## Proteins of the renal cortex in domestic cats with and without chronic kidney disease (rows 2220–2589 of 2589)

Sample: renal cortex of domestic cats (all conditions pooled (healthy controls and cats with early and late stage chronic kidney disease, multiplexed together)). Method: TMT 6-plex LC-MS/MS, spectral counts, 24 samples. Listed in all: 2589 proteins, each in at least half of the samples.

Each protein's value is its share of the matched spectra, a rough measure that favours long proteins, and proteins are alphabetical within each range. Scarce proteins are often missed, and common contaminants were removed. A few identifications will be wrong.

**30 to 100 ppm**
A0A291NH85 (Ig lambda variable); A0A291NHA8 (Ig lambda variable); A0ABI7VSP4 (Charged multivesicular body protein 1B); A0ABI7VV48 (40S ribosomal protein S15a); A0ABI7VVP4 (Beta-defensin 1); A0ABI7VYA8 (ADP/ATP translocase); A0ABI7WRM2 (Large ribosomal subunit protein eL31); A0ABI7Y5S8 (Myosin VB); A0ABI7YH77 (Mitochondrial ribosomal protein L20); A0ABI7YIG6 (40S ribosomal protein S25); A0ABI7ZE89 (glutathione transferase); A0ABI7ZIM1 (MICOS complex subunit MIC10); A0ABI7ZJQ6 (Phosphodiesterase 6D); A0ABI8A2X1 (Non-histone chromosomal protein HMG-17); A0ABI8AD89 (Golgin subfamily A conserved domain-containing protein); A0ABI8AG05 (FKBP prolyl isomerase 1A); A0ABI8AIN2 (Mitochondrial import inner membrane translocase subunit TIM50); ABI1 (Abl interactor 1).
ACIN1 (SAP domain-containing protein); ADAR (Adenosine deaminase RNA specific); AFAP1L2 (PH domain-containing protein); AGMAT (Agmatinase); AHCYL1 (S-adenosyl-L-homocysteine hydrolase NAD binding domain-containing protein); AKAP9 (ELK domain-containing protein); ALDH1B1 (Aldehyde dehydrogenase domain-containing protein); ARFGEF2 (SEC7 domain-containing protein); ARHGAP17 (Rho GTPase activating protein 17); ARHGEF1 (Rho guanine nucleotide exchange factor 1); ARID4B (ARID domain-containing protein); ARMC1 (Armadillo repeat-containing protein 1); ARPC1B (Actin-related protein 2/3 complex subunit); AS3MT (Arsenite methyltransferase); ASPSCR1 (ASPSCR1 tether for SLC2A4, UBX domain containing); ASRGL1 (Isoaspartyl peptidase/L-asparaginase); ATAD1 (Outer mitochondrial transmembrane helix translocase); ATL2 (GB1/RHD3-type G domain-containing protein).
ATP1A2 (Sodium/potassium-transporting ATPase subunit alpha); ATP2A3 (Calcium-transporting ATPase); ATPAF2 (ATP synthase mitochondrial F1 complex assembly factor 2); BAIAP2L1 (BAR/IMD domain containing adaptor protein 2 like 1); BCAR1 (SH3 domain-containing protein); BCAS2 (Pre-mRNA-splicing factor SPF27); BCKDK (Protein-serine/threonine kinase); BCLAF1 (BCL2 associated transcription factor 1); BOLA3 (BolA family member 3); BTD (Biotinidase); BTF3 (Transcription factor BTF3); BZW2 (eIF5-mimic protein 1); CACNA2D1 (VWFA domain-containing protein); CAMK2D (calcium/calmodulin-dependent protein kinase); CARMIL1 (Capping protein regulator and myosin 1 linker 1); CASP1 (Caspase-1); CASP3 (Caspase-3); CASP6 (Caspase-6).
CAVIN3 (Caveolae associated protein 3); CBL (E3 ubiquitin-protein ligase CBL); CC2D1B (C2 domain-containing protein); CCDC171 (Coiled-coil domain containing 171); CDH2 (Cadherin-2); CDS1 (Phosphatidate cytidylyltransferase); CDS2 (Phosphatidate cytidylyltransferase); CELF1 (CUGBP Elav-like family member 1); CETN2 (EF-hand domain-containing protein); CHI3L1 (Chitinase-3-like protein 1); CHMP4B (Charged multivesicular body protein 4B); CIAO1 (Probable cytosolic iron-sulfur protein assembly protein CIAO1); CLEC14A (C-type lectin domain-containing protein); CLEC18A (C-type lectin domain family 18 member A); CLIC2 (CLIC N-terminal domain-containing protein); CLIP1 (CAP-Gly domain-containing protein); CLNS1A (Methylosome subunit pICln); CLPX (ClpX-type ZB domain-containing protein).
COMMD1 (COMM domain-containing protein 1); COMMD4 (COMM domain-containing protein); COMMD5 (COMM domain-containing protein 5); COMTD1 (Catechol-O-methyltransferase domain containing 1); CPOX (coproporphyrinogen oxidase); CSNK1A1 (non-specific serine/threonine protein kinase); CUL1 (Cullin family profile domain-containing protein); CUL3 (Cullin family profile domain-containing protein); CYP27B1 (Cytochrome P450 family 27 subfamily B member 1); CYP7B1 (Cytochrome P450 family 7 subfamily B member 1); DAB1 (PID domain-containing protein); DIDO1 (Death inducer-obliterator 1); DIO1 (Type I iodothyronine deiodinase); DNASE2 (Deoxyribonuclease-2-alpha); DRG2 (OBG-type G domain-containing protein); DUS4L (Dihydrouridine synthase 4 like); ECSIT (Evolutionarily conserved signaling intermediate in Toll pathway, mitochondrial); EIF2AK2 (Eukaryotic translation initiation factor 2 alpha kinase 2).
ELANE (Peptidase S1 domain-containing protein); ELMO1 (ELMO domain-containing protein); EMC8 (MPN domain-containing protein); ENPP1 (SMB domain-containing protein); ENTPD1 (Ectonucleoside triphosphate diphosphohydrolase 1); ENTPD5 (nucleoside diphosphate phosphatase); EPB41L1 (FERM domain-containing protein); EPB41L5 (Band 4.1-like protein 5); ERI3 (Exonuclease domain-containing protein); EXOC2 (Exocyst complex component 2); EXOC3 (Exocyst complex component 3); EXOC4 (Exocyst complex component Sec8); EXOC8 (Exocyst complex component 8); F10 (Coagulation factor X); FAM169A (Family with sequence similarity 169 member A); FAM185A (DUF4097 domain-containing protein); FAM241B (DUF4605 domain-containing protein); FANCL (FA complementation group L).
FBLIM1 (Filamin binding LIM protein 1); FLNC (Calponin-homology (CH) domain-containing protein); FMNL2 (Formin like 2); FNBP1L (Formin-binding protein 1-like); FTL (Ferritin light chain); FUBP3 (K Homology domain-containing protein); G3BP2 (G3BP stress granule assembly factor 2); GADD45GIP1 (Large ribosomal subunit protein mL64); GBP6 (GB1/RHD3-type G domain-containing protein); GGACT (Gamma-glutamylaminecyclotransferase); GGCT (gamma-glutamylcyclotransferase); GLMP (Glycosylated lysosomal membrane protein); GLYR1 (Cytokine-like nuclear factor N-PAC); GSK3A ([tau protein] kinase); HERC4 (HECT domain-containing protein); HMGA1 (High mobility group protein HMG-I/HMG-Y); HPCAL1 (Hippocalcin-like protein 1); HPCAL4 (Hippocalcin-like protein 4).
HSD17B6 (Hydroxysteroid 17-beta dehydrogenase 6); HSPA12B (Heat shock protein family A (Hsp70) member 12B); IFT22 (Intraflagellar transport 22); INSR (Tyrosine-protein kinase receptor); ITM2B (Integral membrane protein 2); ITPA (Inosine triphosphate pyrophosphatase); KANK2 (KN motif and ankyrin repeat domain-containing protein 2); KIF13B (Kinesin family member 13B); KLC1 (Kinesin light chain); KRT19 (IF rod domain-containing protein); LACTB (Beta-lactamase-related domain-containing protein); LAMA5 (Laminin subunit alpha 5); LAMB2 (Laminin subunit beta 2); LCMT1 (Leucine carboxyl methyltransferase 1); LDAH (Lipid droplet-associated hydrolase); LIAS (Lipoyl synthase, mitochondrial); LOC101094135 (Mitochondrial import inner membrane translocase subunit TIM23); LYPLAL1 (palmitoyl-protein hydrolase).
MAB21L2 (Mab-21 like 2); MANBA (Beta-mannosidase); MAP7 (Microtubule associated protein 7); ME2 (Malic enzyme); MEMO1 (Protein MEMO1); MGP (Matrix Gla protein); MIA3 (SH3 domain-containing protein); MICAL1 (Molecule interacting with CasL protein 1); MIPEP (Peptidase M3A/M3B catalytic domain-containing protein); MMAA (Metabolism of cobalamin associated A); MOB1B (MOB kinase activator 1B); MOB2 (MOB kinase activator 2); MPO (Myeloperoxidase); MPP2 (Membrane palmitoylated protein 2); MRPL16 (Large ribosomal subunit protein uL16m); MRPL19 (Large ribosomal subunit protein bL19m); MRPL3 (Large ribosomal subunit protein uL3m); MRPL44 (Large ribosomal subunit protein mL44).
MRPL47 (Large ribosomal subunit protein uL29m); MRPL58 (Large ribosomal subunit protein mL62); MRPS23 (Small ribosomal subunit protein mS23); MRPS31 (Small ribosomal subunit protein mS31); MRRF (Ribosome-recycling factor, mitochondrial); MT-CO1 (Cytochrome c oxidase subunit 1); MTOR (Serine/threonine-protein kinase mTOR); MTPAP (Mitochondrial poly(A) polymerase); MTPN (Myotrophin); MTRES1 (Mitochondrial transcription rescue factor 1 C-terminal domain-containing protein); MYBBP1A (MYB binding protein 1a); NAA10 (N-terminal amino-acid N(alpha)-acetyltransferase NatA); NAA15 (N-alpha-acetyltransferase 15, NatA auxiliary subunit); NADSYN1 (Glutamine-dependent NAD(+) synthetase); NAE1 (NEDD8-activating enzyme E1 regulatory subunit); NASP (Nuclear autoantigenic sperm protein); NCBP1 (MIF4G domain-containing protein); NDRG2 (NDRG family member 2).
NDUFAF5 (Arginine-hydroxylase NDUFAF5, mitochondrial); NDUFAF7 (Protein arginine methyltransferase NDUFAF7); NECTIN2 (Ig-like domain-containing protein); NMNAT3 (Nicotinamide-nucleotide adenylyltransferase); NRP1 (Neuropilin); NT5C1B (5'-nucleotidase, cytosolic IB); NT5C3A (5'-nucleotidase); NTN4 (Netrin 4); NUP107 (Nuclear pore complex protein); PAFAH2 (Platelet-activating factor acetylhydrolase); PAIP1 (MIF4G domain-containing protein); PATJ (PATJ crumbs cell polarity complex component); PBDC1 (Polysaccharide biosynthesis domain-containing protein); PDCL3 (Phosducin-like protein 3); PDE12 (Phosphodiesterase 12); PDP1 ([Pyruvate dehydrogenase [acetyl-transferring]]-phosphatase 1, mitochondrial); PDS5A (PDS5 cohesin associated factor A); PDZD11 (PDZ domain-containing protein).
PEX11B (Peroxisomal biogenesis factor 11 beta); PEX11G (Peroxisomal biogenesis factor 11 gamma); PGAM5 (Serine/threonine-protein phosphatase PGAM5, mitochondrial); PGM5 (Phosphoglucomutase 5); PHKB (Phosphorylase b kinase regulatory subunit); PHLDB1 (PH domain-containing protein); PI4KA (1-phosphatidylinositol 4-kinase); PIGS (Phosphatidylinositol glycan anchor biosynthesis class S); PKN2 (protein kinase C); PLBD2 (Phospholipase B-like); PLCG2 (Phosphoinositide phospholipase C); PLEK (Pleckstrin); PLEKHG3 (Pleckstrin homology and RhoGEF domain containing G3); PLXND1 (Sema domain-containing protein); PML (Promyelocytic leukemia); POFUT1 (GDP-fucose protein O-fucosyltransferase 1); POGLUT3 (Glycosyl transferase CAP10 domain-containing protein); POLR2B (DNA-directed RNA polymerase subunit beta).
PPAT (Amidophosphoribosyltransferase); PPIH (Peptidyl-prolyl cis-trans isomerase); PPP1R12B (cGMP-dependent protein kinase interacting domain-containing protein); PPP1R21 (Protein phosphatase 1 regulatory subunit 21); PPP1R8 (FHA domain-containing protein); PPP2R5A (Protein phosphatase 2 regulatory subunit B'alpha); PPP2R5D (Serine/threonine-protein phosphatase 2A 56 kDa regulatory subunit); PPP6R1 (Protein phosphatase 6 regulatory subunit 1); PRKAA1 (5'-AMP-activated protein kinase catalytic subunit alpha-1); PROS1 (Vitamin K-dependent protein S); PRPF4 (Pre-mRNA splicing tri-snRNP complex factor PRPF4); PRTFDC1 (Hypoxanthine phosphoribosyltransferase); PSAT1 (Phosphoserine aminotransferase); PSMB7 (Proteasome subunit beta); PSMD10 (Proteasome 26S subunit, non-ATPase 10); PTCD3 (Small ribosomal subunit protein mS39); PTK7 (Protein tyrosine kinase 7 (inactive)); PTP4A2 (Protein tyrosine phosphatase 4A2).
PTPN23 (Protein tyrosine phosphatase non-receptor type 23); Q1WF15 (Cullin-4B); RALB (Small monomeric GTPase); RANGAP1 (Ran-GTPase activating protein 1 C-terminal domain-containing protein); RARRES2 (Retinoic acid receptor responder protein 2); RBBP4 (Histone-binding protein RBBP4-like N-terminal domain-containing protein); RBM22 (Pre-mRNA-splicing factor RBM22); RBM39 (RRM domain-containing protein); RBM8A (RNA-binding protein 8A); RCC1 (RCC1-like domain-containing protein); RELCH (RAB11 binding and LisH domain, coiled-coil and HEAT repeat containing); RER1 (Protein RER1); RMDN2 (Regulator of microtubule dynamics protein 2); RNASET2 (Ribonuclease T2); RPA2 (Replication protein A C-terminal domain-containing protein); RPA3 (Replication protein A3); RPRD1B (Regulation of nuclear pre-mRNA domain-containing protein); RRAGA (Ras-related GTP-binding protein).
RRAGC (Ras-related GTP-binding protein); RUFY1 (RUN and FYVE domain containing 1); RUFY3 (RUN domain-containing protein); S100P (EF-hand domain-containing protein); SAT2 (N-acetyltransferase domain-containing protein); SCN7A (Sodium voltage-gated channel alpha subunit 7); SCO2 (Thioredoxin domain-containing protein); SDF2 (MIR domain-containing protein); SDF4 (45 kDa calcium-binding protein); SDSL (L-serine deaminase); SEC24B (SEC24 homolog B, COPII coat complex component); SEPHS1 (Selenide, water dikinase 1); SEPHS2 (selenide, water dikinase); SEPTIN10 (Septin-type G domain-containing protein); SF3B2 (PSP proline-rich domain-containing protein); SFN (14-3-3 domain-containing protein); SFRP1 (Secreted frizzled-related protein 1); SGPL1 (sphinganine-1-phosphate aldolase).
SGPP1 (Phosphatidic acid phosphatase type 2/haloperoxidase domain-containing protein); SH3BP1 (SH3 domain binding protein 1); SIGIRR (Single Ig and TIR domain containing); SIPA1L1 (Signal induced proliferation associated 1 like 1); SIRPA (Ig-like domain-containing protein); SKIV2L (Ski2 like RNA helicase); SLC22A2 (Major facilitator superfamily (MFS) profile domain-containing protein); SLC23A1 (Solute carrier family 23 member 1); SLC25A21 (Mitochondrial 2-oxodicarboxylate carrier); SLC26A1 (Solute carrier family 26 member 1); SLC2A5 (Solute carrier family 2, facilitated glucose transporter member 5); SLC34A2 (Sodium-dependent phosphate transport protein 2B); SLC6A1 (Transporter); SLC6A18 (Transporter); SLIRP (SRA stem-loop interacting RNA binding protein); SMARCC2 (SWI/SNF related, matrix associated, actin dependent regulator of chromatin subfamily c member 2); SMIM24 (Small integral membrane protein 24); SNRNP70 (5-formyltetrahydrofolate cyclo-ligase).
SNRPD1 (Small nuclear ribonucleoprotein Sm D1); SNRPE (Small nuclear ribonucleoprotein E); SNRPG (Small nuclear ribonucleoprotein G); SNW1 (SNW domain-containing protein 1); SORBS1 (Sorbin and SH3 domain containing 1); SRC (Tyrosine-protein kinase); SRP72 (Signal recognition particle subunit SRP72); SRPRA (SRP54-type proteins GTP-binding domain-containing protein); SRRM2 (Spt5 C-terminal domain-containing protein); SRSF4 (RRM domain-containing protein); SRSF7 (Serine and arginine rich splicing factor 7); SSBP1 (Single-stranded DNA-binding protein, mitochondrial); SSR4 (Translocon-associated protein subunit delta); ST3GAL6 (Type 2 lactosamine alpha-2,3-sialyltransferase); STAT6 (Signal transducer and activator of transcription); STRN (Striatin N-terminal domain-containing protein); STT3B (dolichyl-diphosphooligosaccharide--protein glycotransferase); STUB1 (E3 ubiquitin-protein ligase CHIP).
STXBP1 (Syntaxin binding protein 1); SUPT5H (Transcription elongation factor SPT5); TATDN1 (Deoxyribonuclease TATDN1); TBC1D23 (TBC1 domain family member 23); TBC1D4 (TBC1 domain family member 4); TBCC (C-CAP/cofactor C-like domain-containing protein); TBL2 (Transducin beta like 2); TCEAL4 (Transcription elongation factor A protein-like 4); TDRKH (Tudor domain-containing protein); TES (Testin); TIAL1 (RRM domain-containing protein); TM9SF1 (Transmembrane 9 superfamily member); TMED8 (GOLD domain-containing protein); TMEM51 (Transmembrane protein 51); TMX2 (Thioredoxin-related transmembrane protein 2); TPP2 (Tripeptidyl-peptidase 2); TRIP10 (Thyroid hormone receptor interactor 10); TSNAX (Translin associated factor X).
TSPAN9 (Tetraspanin 9); TTC19 (Tetratricopeptide repeat domain 19); TXNRD3 (thioredoxin-disulfide reductase (NADPH)); UBA5 (Ubiquitin-like modifier-activating enzyme 5); UBE2Z (Ubiquitin-conjugating enzyme E2 Z); UBE3A (Ubiquitin-protein ligase E3A); UNC45A (UNC-45/Cro1/She4 central domain-containing protein); UROD (Uroporphyrinogen decarboxylase); VPS11 (Vacuolar protein sorting-associated protein 11 homolog); VPS26B (VPS26, retromer complex component B); VTI1B (t-SNARE coiled-coil homology domain-containing protein); WAS (WASP actin nucleation promoting factor); WASL (WASP like actin nucleation promoting factor); WDR5 (WDR5-like beta-propeller domain-containing protein); WDR7 (WDR72-like alpha-solenoid domain-containing protein); WDR81 (BEACH domain-containing protein); WDR91 (WD repeat-containing protein 91); XPNPEP3 (Aminopeptidase P N-terminal domain-containing protein).
YAP1 (WW domain-containing protein); YES1 (Tyrosine-protein kinase); YIPF5 (Protein YIPF); YME1L1 (AAA+ ATPase domain-containing protein); ZNF207 (Zinc finger protein 207).

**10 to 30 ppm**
A0ABI7VTU0 (Mitochondrial ribosomal protein S2); ACAP2 (Arf-GAP with coiled-coil, ANK repeat and PH domain-containing protein); ATXN2 (Sm domain-containing protein); BRCC3 (Lys-63-specific deubiquitinase); CHD4 (DNA helicase); COG5 (Conserved oligomeric Golgi complex subunit 5); CPD (Carboxypeptidase D); CUL2 (Cullin family profile domain-containing protein); DAP3 (Small ribosomal subunit protein mS29); DNAJC7 (J domain-containing protein); DOCK4 (Dedicator of cytokinesis 4); ENDOG (Endonuclease); FTO (Alpha-ketoglutarate-dependent dioxygenase FTO); GALT (UDP-glucose--hexose-1-phosphate uridylyltransferase); GATC (Glutamyl-tRNA(Gln) amidotransferase subunit C, mitochondrial); LOC101096635 (Solute carrier family 7 member 13); MYO1E (Myosin IE); PROC (Vitamin K-dependent protein C); RHOT1 (Mitochondrial Rho GTPase); STX18 (Syntaxin-18); TSPAN14 (Tetraspanin); TTC37 (Tetratricopeptide repeat domain 37); YTHDF3 (YTH domain-containing family protein).